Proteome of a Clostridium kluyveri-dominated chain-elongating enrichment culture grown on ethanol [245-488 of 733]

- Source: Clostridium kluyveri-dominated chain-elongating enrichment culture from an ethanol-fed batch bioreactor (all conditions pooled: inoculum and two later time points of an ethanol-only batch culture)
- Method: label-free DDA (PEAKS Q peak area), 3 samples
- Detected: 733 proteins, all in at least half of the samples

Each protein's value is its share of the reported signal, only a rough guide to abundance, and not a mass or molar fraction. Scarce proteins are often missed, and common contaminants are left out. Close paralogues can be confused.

Rank	Symbol	Protein	Share (ppm)
245	rplJ	50S ribosomal protein L10	99
246	tal	Probable transaldolase	98
247	greA	Transcription elongation factor GreA	97
248	CKL_1627	Uncharacterized protein	96
249	adh1	Adh1	96
250	CKL_3118	Predicted methyl-accepting chemotaxis protein	91
251	CKL_3141	Predicted preprotein translocase subunit	91
252	spoIIAB	Anti-sigma F factor	90
253	dapD	2 3 4 5-tetrahydropyridine-2 6-dicarboxylate N-acetyltransferase	89
254	mreB	Cell shape-determining protein MreB	88
255	CKL_1564	Transcriptional regulator	88
256	rnfG	Ion-translocating oxidoreductase complex subunit G	86
257	CKL_3217	TSCPD domain-containing protein	86
258	CKL_0027	DUF2382 domain-containing protein	85
259	rpsM	Small ribosomal subunit protein uS13	85
260	CKL_2037	LUD_dom domain-containing protein	85
261	spoIIAA	Anti-sigma F factor antagonist	85
262	rpsS	Small ribosomal subunit protein uS19	84
263	CKL_1127	Predicted universal stress protein	84
264	CKL_0978	Extracellular amino acid-binding protein	83
265	CKL_1079	Predicted permease	82
266	CKL_0431	Nitrogen regulatory protein P-II	81
267	CKL_3794	Transcriptional regulator	81
268	tktA	TktA	81
269	cotS2	CotS2	80
270	rplU	Large ribosomal subunit protein bL21	80
271	CKL_2352	Uncharacterized protein	80
272	CKL_2378	FAA_hydrolase domain-containing protein	78
273	CKL_1375	Non-specific serine/threonine protein kinase	78
274	CKL_2693	Predicted permease	78
275	rplD	Large ribosomal subunit protein uL4	78
276	greA2	Transcription elongation factor GreA	77
277	CKL_0918	DUF4342 domain-containing protein	77
278	metS	Methionine--tRNA ligase	76
279	rpmF	50S ribosomal protein L32	76
280	porC	PorC	76
281	CKL_1225	Predicted stage III sporulation protein AH	75
282	CKL_0308	Lipoprotein	75
283	rplS	Large ribosomal subunit protein bL19	75
284	CKL_2433	UPF0145 protein CKL_2433	74
285	rplN	Large ribosomal subunit protein uL14	74
286	pnp	Polyribonucleotide nucleotidyltransferase	74
287	CKL_0193	UVR domain-containing protein	74
288	ppaC	Inorganic diphosphatase	74
289	rpsC	Small ribosomal subunit protein uS3	74
290	CKL_3148	Probable transcriptional regulatory protein CKL_3148	74
291	lysC1	Aspartokinase	73
292	argD	Acetylornithine aminotransferase	73
293	argC	N-acetyl-gamma-glutamyl-phosphate reductase	72
294	CKL_3703	Predicted sugar isomerase of the lacAB/rpiB family	71
295	rex	Redox-sensing transcriptional repressor Rex	70
296	CKL_3529	Predicted small acid-soluble spore protein	70
297	gltX	Glutamate--tRNA ligase	70
298	cheA2	Chemotaxis protein CheA	70
299	CKL_0015	UPF0182 protein CKL_0015	70
300	CKL_3816	Predicted phosphoglycerate dehydrogenase	70
301	codY	Global transcriptional regulator CodY	69
302	CKL_0173	4HBT domain-containing protein	68
303	tpiA	Triosephosphate isomerase	67
304	CKL_0987	Gamma carbonic anhydrase family protein	67
305	def	Peptide deformylase	66
306	rpsI	Small ribosomal subunit protein uS9	66
307	purE	N5-carboxyaminoimidazole ribonucleotide mutase	65
308	pheS	Phenylalanine--tRNA ligase alpha subunit	64
309	rpmJ	Large ribosomal subunit protein bL36	64
310	rnfC	Ion-translocating oxidoreductase complex subunit C	64
311	ileS	Isoleucine--tRNA ligase	64
312	pstS	Phosphate-binding protein	64
313	trpA	Tryptophan synthase alpha chain	62
314	CKL_2343	WG repeat-containing protein	61
315	CKL_3514	STAS domain-containing protein	60
316	argG	Argininosuccinate synthase	60
317	rplR	Large ribosomal subunit protein uL18	59
318	CKL_3220	Predicted transport protein	59
319	CKL_2829	Predicted flavodoxin	59
320	thrS	Threonine--tRNA ligase	58
321	rplV	Large ribosomal subunit protein uL22	57
322	panD	Aspartate 1-decarboxylase	57
323	dnaK9	Chaperone protein DnaK	57
324	rplF	Large ribosomal subunit protein uL6	56
325	CKL_3634	Predicted redox-active disulfide protein	55
326	hsp18	Hsp18	55
327	bdh2	Bdh2	55
328	fabZ	3-hydroxyacyl-[acyl-carrier-protein] dehydratase FabZ	55
329	aroC	Chorismate synthase	55
330	aspC1	Aminotransferase	55
331	rplP	Large ribosomal subunit protein uL16	55
332	pyrE	Orotate phosphoribosyltransferase	53
333	ssb3	Single-stranded DNA-binding protein	52
334	rpsU	Small ribosomal subunit protein bS21	52
335	cysS	Cysteine--tRNA ligase	52
336	rpsG	Small ribosomal subunit protein uS7	51
337	CKL_3002	Predicted glycyl radical enzyme	51
338	CKL_0849	Predicted microcompartment shellprotein	50
339	CKL_3074	Predicted surface-layer protein	48
340	CKL_1586	DUF2179 domain-containing protein	48
341	CKL_1311	SBP_bac_5 domain-containing protein	48
342	CKL_2207	Stage 0 sporulation protein A homolog	48
343	CKL_2042	Predicted methyl-accepting chemotaxis protein	47
344	proC2	Pyrroline-5-carboxylate reductase	46
345	CKL_1382	Predicted alkaline shock protein	46
346	CKL_1779	Predicted glycosyltransferase	45
347	CKL_0532	Predicted lipase	45
348	CKL_0757	Twitching motility protein PilT	44
349	ftsI	FtsI	44
350	CKL_3337	Automatic annotation	44
351	serS	Serine--tRNA ligase	43
352	cheW2	CheW2	43
353	rpsQ	Small ribosomal subunit protein uS17	43
354	rnj	Ribonuclease J	42
355	clpC	ClpC	42
356	CKL_1476	Predicted hydrolase	42
357	rpsH	Small ribosomal subunit protein uS8	41
358	fabF	3-oxoacyl-[acyl-carrier-protein] synthase 2	41
359	rpsR	Small ribosomal subunit protein bS18	40
360	CKL_3585	Uncharacterized protein	40
361	etfA2	EtfA2	40
362	nusA	Transcription termination/antitermination protein NusA	40
363	fabI	Probable nitronate monooxygenase	39
364	pfk1	ATP-dependent 6-phosphofructokinase	38
365	nusG	Transcription termination/antitermination protein NusG	38
366	CKL_0692	Predicted dipeptidase	37
367	rpsO	Small ribosomal subunit protein uS15	37
368	pgm2	phosphoglucomutase (alpha-D-glucose-1,6-bisphosphate-dependent)	37
369	rplM	Large ribosomal subunit protein uL13	37
370	CKL_3646	Nitro_FeMo-Co domain-containing protein	36
371	CKL_1142	Uncharacterized protein	35
372	argJ	Arginine biosynthesis bifunctional protein ArgJ	35
373	CKL_1467	Nicotinate phosphoribosyltransferase	35
374	maeB	MaeB	35
375	asnS	Asparagine--tRNA ligase	35
376	CKL_3751	Transcriptional regulator	34
377	CKL_3415	Bacterial Ig-like domain-containing protein	34
378	CKL_0839	NADH dehydrogenase-related protein	34
379	nnrD	Bifunctional NAD(P)H-hydrate repair enzyme	34
380	dnaK8	Chaperone protein DnaK	34
381	purA	Adenylosuccinate synthetase	33
382	rpsL	Small ribosomal subunit protein uS12	33
383	ndk	Nucleoside diphosphate kinase	33
384	mcsB	Protein-arginine kinase	33
385	CKL_2257	Predicted Fe-only hydrogenase 1	32
386	clpB	Chaperone protein ClpB	32
387	argF	Ornithine carbamoyltransferase	32
388	CKL_1248	Predicted oxidoreductase	32
389	CKL_1667	VWFA domain-containing protein	31
390	CKL_3168	Oxidoreductase	31
391	CKL_3761	DUF7922 domain-containing protein	31
392	CKL_2774	Predicted ABC transporter substrate-binding protein	31
393	CKL_0140	Predicted hydrolase	30
394	idh	Isocitrate dehydrogenase	30
395	CKL_2054	Oligopeptide transporter, OPT family	30
396	CKL_2839	Cyclopropane-fatty-acyl-phospholipid synthase-related protein	29
397	rpmG	Large ribosomal subunit protein bL33	29
398	pheT	Phenylalanine--tRNA ligase beta subunit	29
399	pyrG	CTP synthase	29
400	CKL_2797	Predicted ABC transporter ATPase component	29
401	CKL_3447	Predicted small acid-soluble spore protein	29
402	CKL_2893	Uncharacterized protein	28
403	CKL_2441	Predicted transcriptional regulator	28
404	CKL_0776	UPF0237 protein CKL_0776	28
405	cysK	Cysteine synthase	28
406	CKL_0950	Phage-related protein	28
407	CKL_2383	Thioredoxin	28
408	trpB2	tryptophan synthase	28
409	CKL_0429	Predicted methyl-accepting chemotaxis protein	27
410	CKL_2450	Predicted iron-sulfur flavoprotein	27
411	rpsP	Small ribosomal subunit protein bS16	27
412	CKL_0487	Predicted manganese catalase	27
413	aspS	Aspartate--tRNA ligase	27
414	alaS	Alanine--tRNA ligase	27
415	CKL_0148	Stage 0 sporulation protein A homolog	27
416	CKL_2351	Predicted methyl-accepting transducer	26
417	rplQ	Large ribosomal subunit protein bL17	26
418	CKL_1811	Uncharacterized protein	26
419	CKL_2394	Predicted transporter protein	26
420	surE	5'-nucleotidase SurE	26
421	rbfA	Ribosome-binding factor A	25
422	ffh	Signal recognition particle protein	25
423	CKL_0086	FAD-dependent oxidoreductase	25
424	CKL_3167	Predicted UDP-3-O-[3-hydroxymyristoyl] glucosamine N-acyltransferase	24
425	atpC	ATP synthase epsilon chain	24
426	CKL_2796	Predicted ABC transporter permease component	24
427	sbpA	Sulfate-binding protein	24
428	CKL_3785	NlpC/P60 domain-containing protein	24
429	CKL_0044	Citrate synthase	24
430	metAA	Homoserine O-acetyltransferase	24
431	msrA	Peptide methionine sulfoxide reductase MsrA	24
432	CKL_2855	Tautomerase-related protein	24
433	CKL_0005	DUF370 domain-containing protein	24
434	CKL_3354	tRNA (Guanine-N1)-methyltransferase	23
435	CKL_1550	CBS domain-containing protein	23
436	CKL_2215	Predicted alpha-keto acid dehydrogenase	23
437	ppsA	Rifampicin phosphotransferase	23
438	CKL_3602	J domain-containing protein	23
439	cheW3	CheW3	23
440	CKL_1197	Adenosylhomocysteine nucleosidase	23
441	recA	Protein RecA	23
442	CKL_1589	DUF1657 domain-containing protein	23
443	murB	UDP-N-acetylenolpyruvoylglucosamine reductase	23
444	CKL_2809	Secondary thiamine-phosphate synthase enzyme	23
445	coaX	Type III pantothenate kinase	22
446	purF	Amidophosphoribosyltransferase	22
447	CKL_0218	Ribosomal protein L7Ae-like protein	22
448	thrC	Threonine synthase	22
449	CKL_1121	Predicted methyltransferase	22
450	ssb2	Ssb2	22
451	CKL_1093	Predicted transporter protein	21
452	hisI	Phosphoribosyl-AMP cyclohydrolase	21
453	CKL_1145	Predicted hydrolase	21
454	secY	Protein translocase subunit SecY	21
455	secD	Protein translocase subunit SecD	20
456	leuS	Leucine--tRNA ligase	20
457	dut	Deoxyuridine 5'-triphosphate nucleotidohydrolase	20
458	CKL_1647	Uncharacterized protein	20
459	purL	PurL	20
460	glgA	Glycogen synthase	20
461	queC	7-cyano-7-deazaguanine synthase	20
462	accB	Biotin carboxyl carrier protein of acetyl-CoA carboxylase	20
463	CKL_2992	Uncharacterized protein	19
464	CKL_2187	O-acetyl-L-homoserine sulfhydrylase-related protein	19
465	CKL_3485	TrpR-like protein YerC/YecD	19
466	apt	Adenine phosphoribosyltransferase	18
467	pyk	Pyruvate kinase	18
468	CKL_2561	Preprotein translocase subunit SecB	18
469	khpA	RNA-binding protein KhpA	18
470	CKL_0645	EmrA-related transporter protein	18
471	CKL_1129	Toxin-antitoxin system toxin component, PIN family protein	18
472	spsC	SpsC	18
473	prfA	Peptide chain release factor 1	17
474	sepF	Cell division protein SepF	17
475	CKL_0199	TRAM domain-containing protein	17
476	CKL_1060	Predicted methyl-accepting transducer	17
477	fur3	Fur3	17
478	proS	Proline--tRNA ligase	17
479	guaA	GMP synthase [glutamine-hydrolyzing]	17
480	CKL_1540	Predicted hydrolase	17
481	apeB	M18 family aminopeptidase	16
482	CKL_0973	Citrate (Re)-synthase	16
483	rplW	Large ribosomal subunit protein uL23	16
484	CKL_3051	Predicted metal binding protein	16
485	CKL_3431	Predicted methyl-accepting chemotaxis protein	16
486	CKL_0535	Uncharacterized protein	16
487	CKL_1018	Predicted pleiotropic regulatory protein	15
488	hisD	Histidinol dehydrogenase	15